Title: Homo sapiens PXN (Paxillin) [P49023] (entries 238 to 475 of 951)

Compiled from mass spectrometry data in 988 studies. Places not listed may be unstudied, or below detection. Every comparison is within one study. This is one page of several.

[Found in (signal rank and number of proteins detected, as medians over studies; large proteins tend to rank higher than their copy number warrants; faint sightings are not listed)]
- MDA-MB-231-LM2 cells | #1600 of 5600 (1 study)
- dermal fibroblasts | #1600 of 5300 (10 studies, middle half 1100 to 2000)
- trophectoderm-like cells | #2000 of 8600 (1 study)
- intestinal organoid monolayers (Homo sapiens with microbial community) | #1800 of 6300 (1 study)
- nasal epithelium ALI culture | #1400 of 4300 (1 study)
- bone marrow mesenchymal stem cells | #1600 of 5500 (2 studies, 1000 to 2300)
- A549 cells (Homo sapiens with Influenza A virus) | #1900 of 7100 (4 studies, 1800 to 2200)
- SK-N-SH cells (Homo sapiens with West Nile virus) | #1300 of 3200 (1 study)
- lentoid bodies | #2100 of 8700 (1 study)
- alveolar type 2 epithelial cells | #1100 of 2600 (1 study)
- RD cells | #2000 of 7700 (2 studies, 1800 to 2200)
- iPSC-derived astrocytes (Homo sapiens with JC polyomavirus) | #2000 of 7600 (1 study)
- DKFZ-BT66 cells | #1700 of 5700 (1 study)
- SK-N-SH cells (Homo sapiens with Japanese encephalitis virus) | #1300 of 3200 (1 study)
- spleen | #1300 of 3200 (1 study)
- WI-38 cells | #1100 of 2500 (1 study)
- MEL202 R625G-DEG cells | #2000 of 7900 (1 study)
- enteroids | #1800 of 6300 (1 study)
- menstrual blood-derived mesenchymal stem cells | #820 of 1300 (1 study)
- amnion | #1100 of 2100 (1 study)
- Calu-3 cells (Homo sapiens with Severe acute respiratory syndrome coronavirus 2) | #2000 of 7400 (4 studies, 1400 to 2600)
- nasal epithelium ALI culture (Homo sapiens with Severe acute respiratory syndrome coronavirus 2) | #1500 of 4300 (1 study)
- AC16 cells | #1900 of 6500 (2 studies, 1600 to 2200)
- iPSC-derived endothelial cells | #1900 of 6700 (1 study)
- Caki-1 cells | #1300 of 3400 (1 study)
- trophoblast stem cells | #1700 of 5200 (2 studies, 720 to 2600)
- iPSC-derived neuronal cells | #2000 of 7600 (1 study)
- bone marrow mesenchymal progenitor cells | #1400 of 3500 (1 study)
- HPNE cells | #1600 of 4900 (1 study)
- jejunal enteroids | #1900 of 6700 (1 study)
- pancreatic ductal adenocarcinoma cells | #890 of 1400 (1 study)
- vertebra bone marrow | #1700 of 5400 (1 study)
- brown adipocytes | #1300 of 3100 (1 study)
- urinary bladder | #1600 of 4600 (1 study)
- A549 cells (Homo sapiens with Human adenovirus C serotype 5) | #1800 of 5600 (1 study)
- H1792 cells | #1300 of 2900 (1 study)
- astrocytes | #1500 of 4000 (3 studies, 930 to 1800)
- skull | #1600 of 4200 (2 studies, 120 to 3000)
- LS1034 cells | #2200 of 7900 (1 study)
- U251 cells | #1800 of 5400 (3 studies, 1300 to 4100)
- germinal vesicle oocytes | #1900 of 6000 (1 study)
- bone marrow stromal stem cells | #1500 of 3700 (1 study)
- iPSC-derived cardiomyocyte differentiation culture | #1600 of 4400 (1 study)
- A549 cells (Homo sapiens with Severe acute respiratory syndrome coronavirus 2) | #1600 of 4100 (4 studies, 1200 to 2200)
- SK-N-SH cells | #1400 of 3300 (1 study)
- Merkel cell carcinoma xenograft tumor (Homo sapiens with Mus musculus) | #2600 of 11000 (1 study)
- embryonic stem cells | #2100 of 7200 (5 studies, 1800 to 2300)
- Hs 766T cells | #1200 of 2400 (2 studies)
- U2OS cells | #1800 of 5400 (17 studies, middle half 1300 to 2500)
- tear fluid | #1400 of 3200 (2 studies, 1200 to 1600)
- cholangiocytes | #2200 of 7500 (1 study)
- coronary artery smooth muscle cells | #1500 of 3600 (2 studies, 1400 to 1600)
- triple-negative breast cancer cells | #1200 of 2300 (1 study)
- EA.hy926 cells | #2200 of 7900 (2 studies, 1500 to 3000)
- DLD-1 cells | #1500 of 3800 (9 studies, middle half 1400 to 1600)
- NUGC cells | #1200 of 2200 (1 study)
- CD8+ T cell clones | #1300 of 2800 (1 study)
- monocyte-derived mature dendritic cells (Homo sapiens with Human alphaherpesvirus 2) | #1600 of 3900 (1 study)
- podocytes | #1300 of 2400 (1 study)
- LN-229 cells | #1100 of 2000 (2 studies, 600 to 1700)
- astrocytes (Homo sapiens with Severe acute respiratory syndrome coronavirus 2) | #1900 of 5600 (1 study)
- kidney cortex | #1700 of 4600 (2 studies, 1500 to 2000)
- 2-cell embryo | #2000 of 6100 (1 study)
- pancreatic islets | #1700 of 4100 (2 studies, 1400 to 1900)
- MCF-7 cells | #1900 of 5400 (25 studies, middle half 1800 to 2700)
- peripheral blood mononuclear cells | #2000 of 6100 (4 studies, 950 to 2200)
- cervical squamous cell carcinoma cells | #2100 of 6300 (1 study)
- cardiac fibroblasts | #1500 of 3200 (2 studies, 1100 to 1800)
- LM3 cells | #1900 of 5300 (1 study)
- osteosarcoma cells | #2200 of 7100 (1 study)
- activated CD4+ T cells | #1500 of 3400 (1 study)
- iPSC-derived macrophages | #1800 of 4500 (4 studies, 1000 to 2300)
- DAOY cells | #2000 of 5900 (2 studies, 2000 to 2100)
- WM-266-4 cells | #1300 of 2500 (1 study)
- iPSC-derived cardiac cells | #2200 of 6800 (1 study)
- HFE cells | #1100 of 1700 (1 study)
- ovarian carcinoma | #1800 of 4400 (1 study)
- cultured cancer cells | #2400 of 8300 (1 study)
- MKN cells | #1200 of 2200 (1 study)
- A549-hACE2 cells (Homo sapiens with Severe acute respiratory syndrome coronavirus 2) | #2200 of 6700 (1 study)
- A431 cells | #2100 of 6200 (4 studies, 930 to 3000)
- ovarian tumor | #2300 of 7300 (3 studies, 1700 to 3600)
- SW480 cells | #2300 of 7400 (6 studies, 1600 to 3600)
- pluripotent stem cell-derived neurons | #1700 of 4100 (1 study)
- hepatic stellate cells | #2100 of 6400 (1 study)
- Hep3B2.1-7 cells | #2200 of 6600 (1 study)
- HFE145 cells | #1300 of 2400 (1 study)
- bladder cancer cell lines | #1900 of 4900 (1 study)
- MDA-MB-436 cells | #1100 of 1600 (1 study)
- C-28/I2 cells | #1700 of 3800 (1 study)
- ovarian clear cell carcinoma cells | #2100 of 6100 (1 study)
- SaOS-2 cells | #2300 of 7000 (1 study)
- MDA-MB-468 cells | #2200 of 6200 (4 studies, 2100 to 3100)
- monocyte-derived dendritic cells | #1300 of 2100 (1 study)
- tumor-associated macrophages | #1900 of 4700 (2 studies, 690 to 3100)
- A549-hACE2 cells | #2300 of 6700 (1 study)
- mature monocyte-derived dendritic cells (Homo sapiens with human herpesvirus 2) | #1700 of 3800 (1 study)
- HT-29 cells | #2400 of 7500 (5 studies, 1100 to 3200)
- paraganglioma | #1600 of 3500 (1 study)
- valve interstitial cells | #2400 of 7600 (1 study)
- retinal pigment epithelium | #2300 of 7100 (1 study)
- tumor pericytes | #2100 of 5600 (1 study)
- 2102Ep cells | #1600 of 3200 (1 study)
- astrocytes (Homo sapiens with Human immunodeficiency virus 1 with Severe acute respiratory syndrome coronavirus 2) | #2100 of 5600 (1 study)
- prostate | #1400 of 2500 (2 studies, 1100 to 1800)
- jejunal mucosa | #2300 of 6400 (1 study)
- melanoma | #2400 of 7400 (2 studies)
- melanoma tumor | #1500 of 2700 (1 study)
- induced pluripotent stem cells | #2500 of 7500 (16 studies, middle half 1800 to 2900)
- H441 cells | #2500 of 7700 (2 studies, 2300 to 2700)
- OE33 cells | #1900 of 4600 (2 studies, 1200 to 2700)
- cancer cell lines | #2400 of 6900 (2 studies, 1100 to 3600)
- urothelial tumor cells | #1800 of 3700 (1 study)
- microglia | #2400 of 7200 (1 study)
- NT2-D1 cells | #2000 of 4800 (1 study)
- A549-ACE2 cells | #2200 of 5700 (1 study)
- Ewing sarcoma cells | #2500 of 7300 (1 study)
- midbrain organoids | #2300 of 6300 (1 study)
- MelJuSo cells | #2100 of 5000 (2 studies, 1200 to 2900)
- A2780 cells | #2000 of 4800 (2 studies, 910 to 3100)
- T47D cells | #2100 of 5200 (6 studies, 1400 to 2900)
- UM-UC-3 cells | #1900 of 4100 (2 studies)
- left ventricle | #2100 of 5000 (5 studies, 1600 to 2800)
- SNU-387 cells | #2300 of 6300 (2 studies, 2200 to 2400)
- right ventricle myocardium | #1500 of 2600 (1 study)
- Caki-2 cells | #1700 of 3300 (1 study)
- colon | #2000 of 4600 (4 studies, 1200 to 2600)
- colorectal cancer organoids | #2300 of 6200 (3 studies, 900 to 2600)
- CuFi-5 cells | #1800 of 3700 (1 study)
- WM239A cells | #2500 of 7200 (1 study)
- diffuse intrinsic pontine glioma cells | #1800 of 3800 (1 study)
- iPSC-derived cardiomyocytes | #2300 of 6000 (7 studies, 1200 to 3200)
- placenta | #1500 of 2500 (1 study)
- colon mucosa | #1800 of 3700 (4 studies, 1200 to 2900)
- A549-ACE2 cells (Homo sapiens with Severe acute respiratory syndrome-related coronavirus) | #2200 of 5700 (1 study)
- monocyte-derived mature dendritic cells | #1900 of 3900 (1 study)
- ChiPS4 cells | #1900 of 3900 (1 study)
- H4 cells | #2200 of 5100 (1 study)
- thrombus | #1500 of 2300 (1 study)
- fibroblasts | #2500 of 6800 (5 studies, 680 to 3300)
- muscle-tendon tissue | #1700 of 3000 (1 study)
- THP-1 cells | #2400 of 6200 (3 studies, 2000 to 3400)
- K029A cells | #2500 of 6600 (1 study)
- prostate cancer cells | #2600 of 7100 (3 studies, 640 to 3800)
- NCI-H23 cells | #2300 of 5400 (2 studies, 1500 to 3000)
- pelvis | #2300 of 5400 (1 study)
- BT-20 cells | #2400 of 6000 (2 studies, 2100 to 2700)
- breast | #2500 of 6600 (2 studies, 2100 to 3000)
- pelvis bone marrow | #2300 of 5500 (1 study)
- DU145 cells | #2500 of 6200 (2 studies, 1200 to 3700)
- ES-2 cells | #2200 of 4800 (1 study)
- adrenal medulla | #1600 of 2400 (1 study)
- monocyte-derived macrophages | #2400 of 5700 (6 studies, 1500 to 3600)
- kidney tubules | #2200 of 5000 (1 study)
- femoral artery | #1900 of 3600 (1 study)
- kidney | #1900 of 3600 (6 studies, 940 to 4400)
- jejunal enterocytes | #2500 of 6200 (1 study)
- gingival fibroblasts (Homo sapiens with Human alphaherpesvirus 1) | #2300 of 5200 (1 study)
- Kasumi-1 cells | #2200 of 5000 (2 studies, 2000 to 2500)
- breast cell lines | #1500 of 2300 (1 study)
- Caco-2 cells | #2300 of 5200 (5 studies, 1800 to 2700)
- U937 cells | #2600 of 6400 (3 studies, 2000 to 2900)
- iPS cells | #2100 of 4300 (3 studies, 1800 to 2600)
- induced regulatory T cells | #1900 of 3500 (1 study)
- Caco-2 cells (Homo sapiens with Severe acute respiratory syndrome coronavirus 2) | #2300 of 5100 (4 studies, 1600 to 2800)
- testis | #2400 of 5700 (1 study)
- SU.86.86 cells | #2900 of 7900 (1 study)
- monocyte-derived mature dendritic cells (Homo sapiens with Human alphaherpesvirus 1) | #2000 of 3900 (1 study)
- colon goblet cells | #2700 of 6800 (1 study)
- cartilage chondrocytes | #1800 of 3100 (1 study)
- glioblastoma stem cells | #1900 of 3400 (1 study)
- colon organoids | #2800 of 7500 (1 study)
- Calu-3 cells | #2800 of 7400 (2 studies, 2600 to 3100)
- NCH82 cells | #1700 of 2600 (1 study)
- LPS141 cells | #2700 of 6600 (1 study)
- SK-N-BE(2) cells | #2700 of 6800 (2 studies, 1900 to 3500)
- NCI-H838 cells | #1900 of 3100 (1 study)
- SW620 cells | #2700 of 6700 (4 studies, 1500 to 3700)
- SW480 and SW620 cells | #2000 of 3700 (1 study)
- pancreatic duct-like organoids | #2400 of 5200 (2 studies, 1900 to 2900)
- BEAS-2B cells | #2400 of 5100 (2 studies, 1500 to 3300)
- cytotrophoblast progenitor cells | #1800 of 2900 (1 study)
- K562 cells | #2800 of 6900 (17 studies, middle half 2200 to 3300)
- subcutaneous adipose tissue | #2100 of 3900 (2 studies, 1500 to 2700)
- liver | #2400 of 4900 (11 studies, middle half 1900 to 2900)
- HepaRG cells | #1700 of 2400 (1 study)
- glioblastoma cells | #2900 of 7200 (3 studies, 1100 to 3000)
- stem cell-derived islets | #2300 of 4700 (1 study)
- induced hepatocytes | #2600 of 5900 (1 study)
- H9 embryonic stem cells | #2300 of 4600 (1 study)
- mature monocyte-derived dendritic cells | #2100 of 3800 (1 study)
- Huh7 cells (Homo sapiens with SARS coronavirus) | #2800 of 6500 (1 study)
- lung tumor | #2400 of 4700 (5 studies, 1300 to 4200)
- urothelial tumoroids | #2100 of 3800 (1 study)
- BT-549 cells | #2600 of 5900 (4 studies, 1900 to 3000)
- vertebra | #2600 of 5700 (1 study)
- left ventricle myocardium | #1800 of 2700 (1 study)
- gingival crevicular fluid (Homo sapiens with microbial community) | #1700 of 2500 (1 study)
- double-positive cells | #2600 of 5800 (1 study)
- colorectal tumor | #2100 of 3600 (4 studies, 1200 to 3200)
- pancreatic neuroendocrine neoplasm | #2900 of 7000 (1 study)
- cerebral organoids | #2700 of 6100 (5 studies, 1700 to 3000)
- prostate cancer organoids | #3000 of 7100 (1 study)
- Huh7 cells (Homo sapiens with Severe acute respiratory syndrome coronavirus 2) | #2700 of 5900 (2 studies, 950 to 4400)
- stem cell-derived cerebral organoids | #2600 of 5600 (1 study)
- PSN1 cells | #3300 of 8900 (1 study)
- cultured adipocytes | #2700 of 6000 (1 study)
- NCI-H929 cells | #3300 of 8500 (1 study)
- pheochromocytoma cells | #2200 of 3600 (1 study)
- acute myeloid leukemia cells | #2300 of 4300 (1 study)
- HCC1937 cells | #2300 of 4100 (1 study)
- SW1463 cells | #3300 of 8600 (1 study)
- hepatocytes | #2600 of 5200 (1 study)
- interventricular septum | #2700 of 5400 (1 study)
- NALM-6 cells | #3300 of 8100 (1 study)
- HK-2 cells | #2500 of 4600 (2 studies, 2100 to 2900)
- pancreas | #2900 of 6400 (2 studies, 2300 to 3500)
- JHOC-5 cells | #3000 of 6900 (2 studies, 3000 to 3100)
- HLE-B3 cells | #2500 of 4600 (1 study)
- KYSE-270 cells | #3400 of 8300 (1 study)
- neurons | #2800 of 5800 (1 study)
- iPSC-derived neural cells | #3400 of 8300 (1 study)
- craniopharyngioma | #2200 of 3600 (1 study)
- induced neurons | #3300 of 7600 (3 studies, 2300 to 3800)
- skin | #2400 of 4200 (4 studies, 1200 to 2900)
- colorectal adenoma | #3000 of 6300 (2 studies, 2600 to 3400)
- HEK293T cells (Homo sapiens with Severe acute respiratory syndrome coronavirus 2) | #2700 of 5200 (1 study)
- head and neck squamous cell carcinoma tumor | #3600 of 9200 (1 study)
- SK-MEL-239 cells | #2600 of 4700 (1 study)
- AGS cells | #2700 of 5300 (3 studies, 2300 to 3300)
- proximal tubular epithelial cells | #3000 of 6400 (1 study)
- white matter | #3100 of 6900 (1 study)
- SK-MEL-2 cells | #3100 of 6600 (1 study)
- HAP1 cells | #3300 of 7400 (6 studies, 1600 to 5300)
- choroid plexus organoids | #3100 of 6300 (1 study)
- ERα-CALUX cells | #2700 of 4700 (1 study)
- LS174T cells | #2700 of 4700 (2 studies, 1700 to 3600)
- BT-474 cells | #3000 of 5800 (4 studies, 2900 to 3700)